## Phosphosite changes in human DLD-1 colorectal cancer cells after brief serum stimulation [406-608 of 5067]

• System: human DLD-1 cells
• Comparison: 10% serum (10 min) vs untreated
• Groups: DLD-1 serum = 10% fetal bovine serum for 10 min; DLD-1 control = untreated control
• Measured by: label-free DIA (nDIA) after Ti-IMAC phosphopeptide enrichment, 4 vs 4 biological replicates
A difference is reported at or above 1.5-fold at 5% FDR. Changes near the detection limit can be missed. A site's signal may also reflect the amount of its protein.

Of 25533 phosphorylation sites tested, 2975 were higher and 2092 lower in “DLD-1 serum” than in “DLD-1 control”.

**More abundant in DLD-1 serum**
Gene name,Site,Protein id,Protein name,Factor,Replicates agreeing
UBXN2B,S235,Q14CS0,UBX domain-containing protein 2B,45×,4/4
ARHGAP17,T682,Q68EM7,Rho GTPase-activating protein 17,45×,4/4
ARHGEF12,T703,Q9NZN5,Rho guanine nucleotide exchange factor 12,45×,4/4
NCOR1,T590,O75376,Nuclear receptor corepressor 1,45×,4/4
YBX1,S102,P67809,Y-box-binding protein 1,45×,4/4
NFKB1,S937,P19838,Nuclear factor NF-kappa-B p105 subunit,45×,4/4
ARHGAP35,S1070,Q9NRY4,Rho GTPase-activating protein 35,45×,4/4
PHC2,T619,Q8IXK0,Polyhomeotic-like protein 2,44×,4/4
PLEKHA7,T875,Q6IQ23,Pleckstrin homology domain-containing family A member 7,43×,4/4
MAPK3,T202,P27361,Mitogen-activated protein kinase 3,43×,4/4
IRS2,S679,Q9Y4H2,Insulin receptor substrate 2,43×,4/4
DOCK1,S1635,Q14185,Dedicator of cytokinesis protein 1,43×,4/4
ERBIN,S562,Q96RT1,Erbin,42×,4/4
PPP1R26,S1161,Q5T8A7,Protein phosphatase 1 regulatory subunit 26,42×,4/4
DOCK6,S40,Q96HP0,Dedicator of cytokinesis protein 6,42×,4/4
RUNX2,S340,Q13950,Runt-related transcription factor 2,42×,4/4
MARCKS,S118,P29966,Myristoylated alanine-rich C-kinase substrate,42×,4/4
MIB1,S416,Q86YT6,E3 ubiquitin-protein ligase MIB1,41×,4/4
PLEKHG1,S695,Q9ULL1,Pleckstrin homology domain-containing family G member 1,41×,4/4
COBLL1,S355,Q53SF7,Cordon-bleu protein-like 1,41×,4/4
ARHGEF11,S14,O15085,Rho guanine nucleotide exchange factor 11,41×,4/4
ATF6,S94,P18850,Cyclic AMP-dependent transcription factor ATF-6 alpha,41×,4/4
CHAMP1,T152,Q96JM3,Chromosome alignment-maintaining phosphoprotein 1,40×,4/4
TACC1,S483,O75410,Transforming acidic coiled-coil-containing protein 1,40×,4/4
UTP25,S10,Q68CQ4,U3 small nucleolar RNA-associated protein 25 homolog,40×,4/4
EFR3A,S220,Q14156,Protein EFR3 homolog A,40×,4/4
ARHGEF12,S1541,Q9NZN5,Rho guanine nucleotide exchange factor 12,40×,4/4
CEBPZ,T951,Q03701,CCAAT/enhancer-binding protein zeta,39×,4/4
IRS2,S1174,Q9Y4H2,Insulin receptor substrate 2,39×,4/4
INF2,Y1079,Q27J81,Inverted formin-2,39×,4/4
CDC42BPB,S1647,Q9Y5S2,Serine/threonine-protein kinase MRCK beta,39×,4/4
TACC1,S361,O75410,Transforming acidic coiled-coil-containing protein 1,39×,4/4
MAST2,S1358,Q6P0Q8,Microtubule-associated serine/threonine-protein kinase 2,38×,4/4
PHF23,S147,Q9BUL5,PHD finger protein 23,38×,4/4
LIMD1,S296,Q9UGP4,LIM domain-containing protein 1,38×,4/4
SETBP1,S1192,Q9Y6X0,SET-binding protein,37×,4/4
SLC19A1,S5,P41440,Reduced folate transporter,37×,4/4
MORC3,S560,Q14149,MORC family CW-type zinc finger protein 3,37×,4/4
PHC3,S678,Q8NDX5,Polyhomeotic-like protein 3,37×,4/4
MICALL1,S309,Q8N3F8,MICAL-like protein 1,37×,4/4
DBF4,S354,Q9UBU7,Protein DBF4 homolog A,37×,4/4
MAP7,S181,Q14244,Ensconsin,37×,4/4
ZBTB14,T253,O43829,Zinc finger and BTB domain-containing protein 14,37×,4/4
RASAL2,S635,Q9UJF2,Ras GTPase-activating protein nGAP,36×,4/4
KLF16,S226,Q9BXK1,Krueppel-like factor 16,36×,4/4
SHROOM2,S153,Q13796,Protein Shroom2,36×,4/4
RELL1,S247,Q8IUW5,RELT-like protein 1,35×,4/4
RASA2,S217,Q15283,Ras GTPase-activating protein 2,35×,4/4
ZNF106,S452,Q9H2Y7,Zinc finger protein 106,35×,4/4
HCFC1,T408,P51610,Host cell factor 1,34×,4/4
WASHC2C,S478,Q9Y4E1,WASH complex subunit 2C,34×,4/4
ATAD2,S1170,Q6PL18,ATPase family AAA domain-containing protein 2,34×,4/4
TNPO1,S881,Q92973,Transportin-1,34×,4/4
NEK4,S377,P51957,Serine/threonine-protein kinase Nek4,34×,4/4
RAI1,S1358,Q7Z5J4,Retinoic acid-induced protein 1,34×,4/4
SHROOM3,S799,Q8TF72,Protein Shroom3,34×,4/4
BAG6,T251,P46379,Large proline-rich protein BAG6,34×,4/4
AKAP13,S2567,Q12802,A-kinase anchor protein 13,34×,4/4
SOCS6,S70,O14544,Suppressor of cytokine signaling 6,34×,4/4
SMN1,S187,Q16637,Survival motor neuron protein,34×,4/4
CENPC,Y758,Q03188,Centromere protein C,33×,4/4
FBLIM1,T51,Q8WUP2,Filamin-binding LIM protein 1,33×,4/4
ARFIP2,T11,P53365,Arfaptin-2,33×,4/4
MDM1,S584,Q8TC05,Nuclear protein MDM1,33×,4/4
KNL1,S1690,Q8NG31,Outer kinetochore KNL1 complex subunit KNL1,33×,4/4
KATNIP,S1306,O60303,Katanin-interacting protein,33×,4/4
RNF135,S159,Q8IUD6,E3 ubiquitin-protein ligase RNF135,33×,4/4
ANKS3,T223,Q6ZW76,Ankyrin repeat and SAM domain-containing protein 3,33×,4/4
CFAP410,S203,O43822,Cilia- and flagella-associated protein 410,33×,4/4
TACC2,S749,O95359,Transforming acidic coiled-coil-containing protein 2,32×,4/4
CDCA7L,S321,Q96GN5,Cell division cycle-associated 7-like protein,32×,4/4
KAT7,S50,O95251,Histone acetyltransferase KAT7,32×,4/4
MAP7D1,S72,Q3KQU3,MAP7 domain-containing protein 1,32×,4/4
BIRC6,S3742,Q9NR09,Dual E2 ubiquitin-conjugating enzyme/E3 ubiquitin-protein ligase BIRC6,32×,4/4
AJUBA,S163,Q96IF1,LIM domain-containing protein ajuba,32×,4/4
PNPLA6,S372,Q8IY17,Patatin-like phospholipase domain-containing protein 6,31×,4/4
SPG11,S563,Q96JI7,Spatacsin,31×,4/4
PHACTR4,S339,Q8IZ21,Phosphatase and actin regulator 4,31×,4/4
KANSL1,T1003,Q7Z3B3,KAT8 regulatory NSL complex subunit 1,31×,4/4
HSPA8,Y115,P11142,Heat shock cognate 71 kDa protein,31×,4/4
TSC2,S1364,P49815,Tuberin,31×,4/4
CHD7,T2472,Q9P2D1,Chromodomain-helicase-DNA-binding protein 7,31×,4/4
KLF4,S236,O43474,Krueppel-like factor 4,31×,4/4
RPS6KA4,S360,O75676,Ribosomal protein S6 kinase alpha-4,30×,4/4
FLNA,S959,P21333,Filamin-A,30×,4/4
FLNA,S2319,P21333,Filamin-A,30×,4/4
WASHC2A,S836,Q641Q2,WASH complex subunit 2A,30×,4/4
DR1,S105,Q01658,Protein Dr1,30×,4/4
SHROOM1,S735,Q2M3G4,Protein Shroom1,30×,4/4
ARHGAP5,S590,Q13017,Rho GTPase-activating protein 5,30×,4/4
ERF,T357,P50548,ETS domain-containing transcription factor ERF,30×,4/4
RASGRF2,S776,O14827,Ras-specific guanine nucleotide-releasing factor 2,29×,4/4
GPRIN1,S862,Q7Z2K8,G protein-regulated inducer of neurite outgrowth 1,29×,4/4
BLTP1,S1206,Q2LD37,Bridge-like lipid transfer protein family member 1,29×,4/4
ACIN1,S481,Q9UKV3,Apoptotic chromatin condensation inducer in the nucleus,29×,4/4
FOXK1,T422,P85037,Forkhead box protein K1,29×,4/4
NEDD1,S411,Q8NHV4,Protein NEDD1,29×,4/4
OXR1,S202,Q8N573,Oxidation resistance protein 1,29×,4/4
TTK,Y574,P33981,Dual specificity protein kinase TTK,28×,4/4
RNF169,S693,Q8NCN4,E3 ubiquitin-protein ligase RNF169,28×,4/4
SMARCC1,T553,Q92922,SWI/SNF complex subunit SMARCC1,28×,4/4

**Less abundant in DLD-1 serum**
Gene,Residue,Accession,Name,Factor,Replicates agreeing
DMD,S3624,P11532,Dystrophin,28×,4/4
PKP3,S208,Q9Y446,Plakophilin-3,28×,4/4
MIDEAS,S996,Q6PJG2,Mitotic deacetylase-associated SANT domain protein,28×,4/4
MYO5B,Y1240,Q9ULV0,Unconventional myosin-Vb,28×,4/4
RUNX1,S249,Q01196,Runt-related transcription factor 1,28×,4/4
SMG6,S28,Q86US8,Telomerase-binding protein EST1A,28×,4/4
WWC3,S586,Q9ULE0,Protein WWC3,28×,4/4
YAP1,S164,P46937,Transcriptional coactivator YAP1,28×,4/4
SART1,S348,O43290,U4/U6.U5 tri-snRNP-associated protein 1,27×,4/4
ERRFI1,S334,Q9UJM3,ERBB receptor feedback inhibitor 1,27×,4/4
ULK1,T636,O75385,Serine/threonine-protein kinase ULK1,27×,4/4
ANKRD17,T735,O75179,Ankyrin repeat domain-containing protein 17,26×,4/4
RBM22,S142,Q9NW64,Pre-mRNA-splicing factor RBM22,26×,4/4
MIS18BP1,S192,Q6P0N0,Mis18-binding protein 1,26×,4/4
PRKCZ,T410,Q05513,Protein kinase C zeta type,26×,4/4
DPYSL3,S541,Q14195,Dihydropyrimidinase-related protein 3,26×,4/4
ABCC1,S921,P33527,Multidrug resistance-associated protein 1,26×,4/4
PYCR1,S233,P32322,"Pyrroline-5-carboxylate reductase 1, mitochondrial",25×,4/4
ZKSCAN4,S44,Q969J2,Zinc finger protein with KRAB and SCAN domains 4,25×,4/4
RIN2,S322,Q8WYP3,Ras and Rab interactor 2,25×,4/4
IQCE,S590,Q6IPM2,IQ domain-containing protein E,25×,4/4
SPICE1,T537,Q8N0Z3,Spindle and centriole-associated protein 1,25×,4/4
ATG2A,S1653,Q2TAZ0,Autophagy-related protein 2 homolog A,24×,4/4
RAB3IP,S296,Q96QF0,Rab-3A-interacting protein,24×,4/4
ARHGEF17,Y393,Q96PE2,Rho guanine nucleotide exchange factor 17,24×,4/4
PRR14L,S1994,Q5THK1,Protein PRR14L,24×,4/4
CIC,S2318,Q96RK0,Protein capicua homolog,24×,4/4
SH3GLB2,S395,Q9NR46,Endophilin-B2,24×,4/4
PPP1R13L,S84,Q8WUF5,RelA-associated inhibitor,24×,4/4
PTPN21,S660,Q16825,Tyrosine-protein phosphatase non-receptor type 21,24×,4/4
LRWD1,S253,Q9UFC0,Leucine-rich repeat and WD repeat-containing protein 1,23×,4/4
LSM8,S49,O95777,U6 snRNA-associated Sm-like protein LSm8,23×,4/4
ARHGEF11,S242,O15085,Rho guanine nucleotide exchange factor 11,23×,4/4
KRT18,S401,P05783,"Keratin, type I cytoskeletal 18",23×,4/4
GAB1,T638,Q13480,GRB2-associated-binding protein 1,23×,4/4
SETX,S1686,Q7Z333,Probable helicase senataxin,23×,4/4
RPS6KA5,Y211,O75582,Ribosomal protein S6 kinase alpha-5,23×,4/4
DISP2,Y1163,A7MBM2,Protein dispatched homolog 2,23×,4/4
USP32,S1376,Q8NFA0,Ubiquitin carboxyl-terminal hydrolase 32,22×,4/4
PIKFYVE,S76,Q9Y2I7,1-phosphatidylinositol 3-phosphate 5-kinase,22×,4/4
ARHGAP31,S387,Q2M1Z3,Rho GTPase-activating protein 31,22×,4/4
SNX14,T191,Q9Y5W7,Sorting nexin-14,22×,4/4
GEMIN6,S166,Q8WXD5,Gem-associated protein 6,22×,4/4
ESS2,T107,Q96DF8,Splicing factor ESS-2 homolog,22×,4/4
DERPC,S302,P0CG12,Decreased expression in renal and prostate cancer protein,22×,4/4
SLX4,T1476,Q8IY92,Structure-specific endonuclease subunit SLX4,22×,4/4
SRRM2,S901,Q9UQ35,Serine/arginine repetitive matrix protein 2,22×,4/4
SRRM2,S1694,Q9UQ35,Serine/arginine repetitive matrix protein 2,22×,4/4
NKTR,S471,P30414,NK-tumor recognition protein,22×,4/4
BUB1,S331,O43683,Mitotic checkpoint serine/threonine-protein kinase BUB1,22×,4/4
PPP1R12A,S509,O14974,Protein phosphatase 1 regulatory subunit 12A,22×,4/4
CHMP2B,S199,Q9UQN3,Charged multivesicular body protein 2b,21×,4/4
BCAS3,S488,Q9H6U6,BCAS3 microtubule associated cell migration factor,21×,4/4
NEK9,T886,Q8TD19,Serine/threonine-protein kinase Nek9,21×,4/4
HNRNPA0,S21,Q13151,Heterogeneous nuclear ribonucleoprotein A0,21×,4/4
SPATS2L,S518,Q9NUQ6,SPATS2-like protein,21×,4/4
FRS2,S403,Q8WU20,Fibroblast growth factor receptor substrate 2,21×,4/4
KIAA0232,S164,Q92628,Uncharacterized protein KIAA0232,21×,4/4
C1orf216,S62,Q8TAB5,UPF0500 protein C1orf216,21×,4/4
C6orf132,S1151,Q5T0Z8,Uncharacterized protein C6orf132,21×,4/4
WDR11,S205,Q9BZH6,WD repeat-containing protein 11,21×,4/4
PPP1R13L,S282,Q8WUF5,RelA-associated inhibitor,21×,4/4
WASHC2A,T6,Q641Q2,WASH complex subunit 2A,20×,4/4
TBC1D10B,T697,Q4KMP7,TBC1 domain family member 10B,20×,4/4
RICTOR,T1295,Q6R327,Rapamycin-insensitive companion of mTOR,20×,4/4
NASP,S397,P49321,Nuclear autoantigenic sperm protein,20×,4/4
RAB11FIP5,S283,Q9BXF6,Rab11 family-interacting protein 5,20×,4/4
PKP4,S214,Q99569,Plakophilin-4,20×,4/4
FLNB,S2113,O75369,Filamin-B,20×,4/4
PRRC1,S239,Q96M27,Protein PRRC1,20×,4/4
PSMC1,S370,P62191,26S proteasome regulatory subunit 4,20×,4/4
ZFC3H1,S194,O60293,Zinc finger C3H1 domain-containing protein,20×,4/4
TNS3,S1293,Q68CZ2,Tensin-3,20×,4/4
S100A16,S103,Q96FQ6,Protein S100-A16,20×,4/4
MAP2,T1619,P11137,Microtubule-associated protein 2,19×,4/4
CTTN,S282,Q14247,Src substrate cortactin,19×,4/4
FOSL2,S320,P15408,Fos-related antigen 2,19×,4/4
DENND4C,S1003,Q5VZ89,DENN domain-containing protein 4C,19×,4/4
SEC24B,S311,O95487,Protein transport protein Sec24B,19×,4/4
HIVEP2,S166,P31629,Transcription factor HIVEP2,19×,4/4
FARP1,S20,Q9Y4F1,"FERM, ARHGEF and pleckstrin domain-containing protein 1",19×,4/4
ZNF136,S292,P52737,Zinc finger protein 136,19×,4/4
AKNA,S1377,Q7Z591,Microtubule organization protein AKNA,19×,4/4
NEDD4L,S483,Q96PU5,E3 ubiquitin-protein ligase NEDD4-like,19×,4/4
LAD1,S473,O00515,Ladinin-1,19×,4/4
RAB5B,S123,P61020,Ras-related protein Rab-5B,18×,4/4
DIAPH3,S99,Q9NSV4,Protein diaphanous homolog 3,18×,4/4
USP6NL,Y802,Q92738,USP6 N-terminal-like protein,18×,4/4
NUAK1,S388,O60285,NUAK family SNF1-like kinase 1,18×,4/4
RB1,S360,P06400,Retinoblastoma-associated protein,18×,4/4
INF2,S1204,Q27J81,Inverted formin-2,18×,4/4
BCL11A,S205,Q9H165,BCL11 transcription factor A,18×,4/4
SIN3B,S739,O75182,Paired amphipathic helix protein Sin3b,18×,4/4
ZFYVE16,S635,Q7Z3T8,Zinc finger FYVE domain-containing protein 16,18×,4/4
CEP250,S1927,Q9BV73,Centrosome-associated protein CEP250,18×,4/4
TMEM63B,S115,Q5T3F8,Mechanosensitive cation channel TMEM63B,18×,4/4
RYBP,S201,Q8N488,RING1 and YY1-binding protein,18×,4/4
TBC1D1,S209,Q86TI0,TBC1 domain family member 1,17×,4/4
SIPA1L3,S1534,O60292,Signal-induced proliferation-associated 1-like protein 3,17×,4/4
IBTK,S1113,Q9P2D0,Inhibitor of Bruton tyrosine kinase,17×,4/4
AFDN,S1275,P55196,Afadin,17×,4/4
LPP,T156,Q93052,Lipoma-preferred partner,17×,4/4